Arabidopsis thaliana CLC-A, Chloride channel protein CLC-a

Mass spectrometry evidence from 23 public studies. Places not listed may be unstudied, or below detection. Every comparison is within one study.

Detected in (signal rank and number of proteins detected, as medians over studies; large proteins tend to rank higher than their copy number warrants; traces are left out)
root — no. 1700 of 6600 (5 studies, 960 to 2200)
whole plant — no. 2100 of 4500 (4 studies, 1600 to 3100)
shoot — no. 2100 of 4400 (5 studies, 720 to 3400)
seedling — no. 2300 of 4500 (10 studies, middle half 2200 to 3000)
leaf — no. 2000 of 3200 (2 studies, 1800 to 2100)

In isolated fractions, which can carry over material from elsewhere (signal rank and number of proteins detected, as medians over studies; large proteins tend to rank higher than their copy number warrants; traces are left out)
root, plasma membrane — no. 220 of 4800 (1 study)
leaf, Golgi apparatus — no. 190 of 730 (1 study)

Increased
10 mM KNO3 vs 1 mM KNO3, in Col-0 wild type — roots of 11-day-old Arabidopsis thaliana seedlings — 2.4× (n=4)
10 mM KNO3 vs 1 mM KNO3, in nlp7 mutant — roots of 11-day-old Arabidopsis thaliana seedlings — 2.2× (n=4)
10 mM KNO3 vs 1 mM KNO3, in anac mutant — roots of 11-day-old Arabidopsis thaliana seedlings — 2.8× (n=3)
heterozygous uS10c deletion vs wild type — 3-day-old Arabidopsis thaliana seedlings — 2× (n=3)
carbon starvation vs control with carbon — Arabidopsis thaliana Col-0 plants — 2.8× (n=4)

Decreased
72 h white light vs 0 h (etiolated) — whole seedlings of Arabidopsis thaliana Col-0 grown 3 days in the dark — 2.1× (n=3)
96 h white light vs 0 h (etiolated) — whole seedlings of Arabidopsis thaliana Col-0 grown 3 days in the dark — 2.1× (n=3)
150 mM NaCl for 2 days vs untreated, in Col-0 — seedlings of Arabidopsis thaliana Col-0 — 2.3× (n=3)
proUBQ10::sfGFP-MfnG (OMY-producing) vs wild type — shoots of 14-day-old Arabidopsis thaliana seedlings grown on MS Gelzan plates — 1.9× (n=3)
nitrogen starvation vs control with nitrogen — Arabidopsis thaliana Col-0 plants — 5× (n=4)
nitrogen starvation vs control with nitrogen, in atg7 knockout — Arabidopsis thaliana plants — quantified only in atg7 control (n=4)
carbon starvation vs control with carbon, in atg8 nine-gene mutant — Arabidopsis thaliana plants — 2.1× (n=4)
nitrogen starvation vs control with nitrogen, in atg8 nine-gene mutant — Arabidopsis thaliana plants — 2.4× (n=4)

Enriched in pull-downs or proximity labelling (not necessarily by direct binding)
RSB-TurboID pull-down vs YFP-TurboID control — streptavidin pull-downs from biotin-treated Arabidopsis thaliana seedlings expressing TurboID fusions — quantified only in RSB-TD (n=3)